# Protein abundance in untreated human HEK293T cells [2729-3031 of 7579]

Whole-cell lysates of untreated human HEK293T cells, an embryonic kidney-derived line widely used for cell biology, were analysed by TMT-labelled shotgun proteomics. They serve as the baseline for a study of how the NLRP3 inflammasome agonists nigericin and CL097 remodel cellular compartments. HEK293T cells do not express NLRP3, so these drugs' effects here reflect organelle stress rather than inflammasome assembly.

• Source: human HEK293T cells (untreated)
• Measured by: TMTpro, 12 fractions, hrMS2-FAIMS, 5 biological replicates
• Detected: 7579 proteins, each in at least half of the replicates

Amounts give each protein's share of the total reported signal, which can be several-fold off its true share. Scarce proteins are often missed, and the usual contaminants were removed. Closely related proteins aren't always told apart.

2729. SMG6 | 76 ppm
2730. TCAF1 | 76 ppm
2731. NES | 76 ppm
2732. P4HA2 | 76 ppm
2733. OSBPL11 | 76 ppm
2734. MACROH2A2 | 76 ppm
2735. SREK1 | 76 ppm
2736. TRIM4 | 76 ppm
2737. GGCT | 75 ppm
2738. PDE4DIP | 75 ppm
2739. RBM23 | 75 ppm
2740. MID1 | 75 ppm
2741. NOTCH2 | 75 ppm
2742. CFAP36 | 75 ppm
2743. GCLC | 75 ppm
2744. RNASEH2A | 75 ppm
2745. DGCR8 | 75 ppm
2746. SRPK2 | 75 ppm
2747. MRPL58 | 75 ppm
2748. BTAF1 | 75 ppm
2749. GTF2H1 | 75 ppm
2750. NBEA | 75 ppm
2751. TOR1AIP2 | 75 ppm
2752. SLIRP | 75 ppm
2753. CD2BP2 | 75 ppm
2754. TIPRL | 75 ppm
2755. TMEM115 | 75 ppm
2756. CAPZA1 | 75 ppm
2757. STT3A | 75 ppm
2758. PAK1IP1 | 75 ppm
2759. RPA3 | 75 ppm
2760. TOLLIP | 75 ppm
2761. CCDC18 | 75 ppm
2762. SNX4 | 75 ppm
2763. ZC2HC1A | 75 ppm
2764. PCYT1A | 75 ppm
2765. SPTLC2 | 75 ppm
2766. CCDC66 | 74 ppm
2767. AKT2 | 74 ppm
2768. POLR1C | 74 ppm
2769. MAD2L2 | 74 ppm
2770. ARFGAP1 | 74 ppm
2771. NRF1 | 74 ppm
2772. SNAP47 | 74 ppm
2773. CTSV | 74 ppm
2774. KDM1B | 74 ppm
2775. CELF2 | 74 ppm
2776. PRPSAP2 | 74 ppm
2777. LATS1 | 74 ppm
2778. EXOC3 | 74 ppm
2779. PLOD2 | 74 ppm
2780. PHF20L1 | 74 ppm
2781. GNAS | 74 ppm
2782. ARPC4 | 74 ppm
2783. WDR46 | 74 ppm
2784. ZNRD2 | 74 ppm
2785. LYRM7 | 74 ppm
2786. PIN1 | 74 ppm
2787. CHTOP | 74 ppm
2788. TRIM25 | 74 ppm
2789. TLK1 | 74 ppm
2790. UTP25 | 74 ppm
2791. LIN7C | 74 ppm
2792. EEFSEC | 74 ppm
2793. TUBB4B | 74 ppm
2794. KYAT1 | 74 ppm
2795. FDPS | 74 ppm
2796. ATG2B | 74 ppm
2797. EP400 | 74 ppm
2798. NDRG1 | 74 ppm
2799. TMOD1 | 73 ppm
2800. IFFO1 | 73 ppm
2801. INF2 | 73 ppm
2802. SUOX | 73 ppm
2803. GATD3 | 73 ppm
2804. NAP1L4 | 73 ppm
2805. FTSJ1 | 73 ppm
2806. ALDH6A1 | 73 ppm
2807. JADE1 | 73 ppm
2808. SSX2IP | 73 ppm
2809. NSMCE2 | 73 ppm
2810. INTS4 | 73 ppm
2811. BRD7 | 73 ppm
2812. DPH5 | 73 ppm
2813. SRGAP2 | 73 ppm
2814. PTPN23 | 73 ppm
2815. NELFB | 73 ppm
2816. NF2 | 73 ppm
2817. PARVB | 73 ppm
2818. OPTN | 73 ppm
2819. COMMD5 | 73 ppm
2820. KIZ | 73 ppm
2821. SNU13 | 72 ppm
2822. ASXL2 | 72 ppm
2823. MAP7 | 72 ppm
2824. BUB1 | 72 ppm
2825. HPF1 | 72 ppm
2826. INPPL1 | 72 ppm
2827. PRKAR1B | 72 ppm
2828. COPS7B | 72 ppm
2829. MVK | 72 ppm
2830. MGME1 | 72 ppm
2831. MLF2 | 72 ppm
2832. GLG1 | 72 ppm
2833. NOL9 | 72 ppm
2834. WASHC4 | 72 ppm
2835. GOLIM4 | 72 ppm
2836. PRKD1 | 72 ppm
2837. PCLAF | 72 ppm
2838. CBLL1 | 72 ppm
2839. INTS10 | 72 ppm
2840. CAMK2B | 72 ppm
2841. LEO1 | 72 ppm
2842. MEIS2 | 72 ppm
2843. AAMDC | 72 ppm
2844. INTS14 | 72 ppm
2845. RAB12 | 72 ppm
2846. PROSER2 | 72 ppm
2847. RABGGTA | 72 ppm
2848. NFYC | 72 ppm
2849. OSBPL9 | 72 ppm
2850. PPP1CB | 72 ppm
2851. OTUD6B | 71 ppm
2852. MIER1 | 71 ppm
2853. MELK | 71 ppm
2854. DBR1 | 71 ppm
2855. VPS25 | 71 ppm
2856. RECQL5 | 71 ppm
2857. PTGFRN | 71 ppm
2858. NDUFAF1 | 71 ppm
2859. OGFR | 71 ppm
2860. TRAF2 | 71 ppm
2861. ACOT2 | 71 ppm
2862. MYL1 | 71 ppm
2863. BARD1 | 71 ppm
2864. DPP8 | 71 ppm
2865. ECT2 | 71 ppm
2866. OTUD7B | 71 ppm
2867. SPIN1 | 71 ppm
2868. ALDH4A1 | 71 ppm
2869. ELL | 71 ppm
2870. RAB1A | 71 ppm
2871. RBM7 | 71 ppm
2872. CRLF3 | 71 ppm
2873. DDAH1 | 71 ppm
2874. STT3B | 70 ppm
2875. ELAVL2 | 70 ppm
2876. STXBP2 | 70 ppm
2877. ANXA4 | 70 ppm
2878. DNAJB11 | 70 ppm
2879. SCAF11 | 70 ppm
2880. DNAAF2 | 70 ppm
2881. MIEF1 | 70 ppm
2882. CDK5 | 70 ppm
2883. RHEB | 70 ppm
2884. FLOT2 | 70 ppm
2885. CRMP1 | 70 ppm
2886. TAB2 | 70 ppm
2887. RPF1 | 70 ppm
2888. ODF2 | 70 ppm
2889. ECI1 | 70 ppm
2890. NAGLU | 70 ppm
2891. NT5DC2 | 70 ppm
2892. RAB1B | 70 ppm
2893. MRPL15 | 70 ppm
2894. VAPB | 70 ppm
2895. ZNF143 | 69 ppm
2896. GALK1 | 69 ppm
2897. MON2 | 69 ppm
2898. RB1CC1 | 69 ppm
2899. PPP2R1B | 69 ppm
2900. TRIR | 69 ppm
2901. DPH1 | 69 ppm
2902. AHCTF1 | 69 ppm
2903. KIF20A | 69 ppm
2904. ZC3H3 | 69 ppm
2905. KDM3A | 69 ppm
2906. LMAN2 | 69 ppm
2907. TRAFD1 | 69 ppm
2908. ISYNA1 | 69 ppm
2909. CACTIN | 69 ppm
2910. TRIOBP | 69 ppm
2911. MRPL17 | 69 ppm
2912. LGALS1 | 69 ppm
2913. CCNT1 | 69 ppm
2914. NUP85 | 69 ppm
2915. DNTTIP1 | 69 ppm
2916. ARID4A | 69 ppm
2917. PHF2 | 69 ppm
2918. UBE2H | 69 ppm
2919. ERP29 | 69 ppm
2920. SNX30 | 69 ppm
2921. NDUFA11 | 69 ppm
2922. PRIM2 | 69 ppm
2923. ZMIZ2 | 68 ppm
2924. RAB10 | 68 ppm
2925. RBFOX2 | 68 ppm
2926. ERCC1 | 68 ppm
2927. NSMCE4A | 68 ppm
2928. IVNS1ABP | 68 ppm
2929. CASTOR2 | 68 ppm
2930. FAM114A2 | 68 ppm
2931. CALM2 | 68 ppm
2932. BROX | 68 ppm
2933. NDST2 | 68 ppm
2934. FANCD2 | 68 ppm
2935. MEN1 | 68 ppm
2936. TIMM23 | 68 ppm
2937. CRYBG3 | 68 ppm
2938. RBM3 | 68 ppm
2939. AGGF1 | 68 ppm
2940. EMD | 68 ppm
2941. DIP2B | 68 ppm
2942. NF1 | 68 ppm
2943. CWF19L1 | 68 ppm
2944. RAB11FIP2 | 68 ppm
2945. NPAT | 68 ppm
2946. FBXO5 | 68 ppm
2947. RAB35 | 68 ppm
2948. DNAJC3 | 68 ppm
2949. ARF4 | 68 ppm
2950. GET4 | 68 ppm
2951. ARRB2 | 68 ppm
2952. SNRPD3 | 68 ppm
2953. DDT | 68 ppm
2954. TIPIN | 68 ppm
2955. PPIE | 68 ppm
2956. GMFB | 68 ppm
2957. MRFAP1 | 68 ppm
2958. ALDH2 | 68 ppm
2959. ZNF106 | 67 ppm
2960. ANKMY2 | 67 ppm
2961. GALNT2 | 67 ppm
2962. PRMT3 | 67 ppm
2963. ZMYND11 | 67 ppm
2964. MAP2K1 | 67 ppm
2965. SCCPDH | 67 ppm
2966. ARFGEF1 | 67 ppm
2967. ASCC2 | 67 ppm
2968. ABRAXAS2 | 67 ppm
2969. MED30 | 67 ppm
2970. MRPS35 | 67 ppm
2971. GDAP1 | 67 ppm
2972. MRPL10 | 67 ppm
2973. CAP2 | 67 ppm
2974. ATP5PD | 67 ppm
2975. HOXB9 | 67 ppm
2976. EPN1 | 67 ppm
2977. PLOD1 | 67 ppm
2978. METTL2A | 67 ppm
2979. FKBP9 | 67 ppm
2980. SMAD5 | 67 ppm
2981. PRPS1 | 67 ppm
2982. CTBP1 | 66 ppm
2983. CIC | 66 ppm
2984. ENO2 | 66 ppm
2985. BLTP3A | 66 ppm
2986. STAM | 66 ppm
2987. IQGAP3 | 66 ppm
2988. RNF126 | 66 ppm
2989. C3orf38 | 66 ppm
2990. SGTB | 66 ppm
2991. ARMH3 | 66 ppm
2992. BLVRB | 66 ppm
2993. CCS | 66 ppm
2994. CMC1 | 66 ppm
2995. RC3H2 | 66 ppm
2996. SRSF10 | 66 ppm
2997. HMGCL | 66 ppm
2998. AIF1L | 66 ppm
2999. PLEKHA7 | 66 ppm
3000. POLR2C | 66 ppm
3001. BPNT2 | 66 ppm
3002. KAT6A | 66 ppm
3003. CEP78 | 66 ppm
3004. OTUD5 | 66 ppm
3005. MRPS16 | 66 ppm
3006. HMOX2 | 65 ppm
3007. RBM33 | 65 ppm
3008. MAPRE3 | 65 ppm
3009. MND1 | 65 ppm
3010. TRMT11 | 65 ppm
3011. SNX9 | 65 ppm
3012. MAP1LC3B2 | 65 ppm
3013. PDXK | 65 ppm
3014. BEND3 | 65 ppm
3015. PBX3 | 65 ppm
3016. KMT2C | 65 ppm
3017. PLCB3 | 65 ppm
3018. CSNK2B | 65 ppm
3019. SATB1 | 65 ppm
3020. COMT | 65 ppm
3021. CASC3 | 65 ppm
3022. TOMM20 | 65 ppm
3023. IST1 | 65 ppm
3024. RRAGB | 65 ppm
3025. YAP1 | 65 ppm
3026. RWDD4 | 65 ppm
3027. APOL2 | 65 ppm
3028. TRPS1 | 65 ppm
3029. ARIH1 | 65 ppm
3030. PTTG1 | 65 ppm
3031. ATAD3A | 65 ppm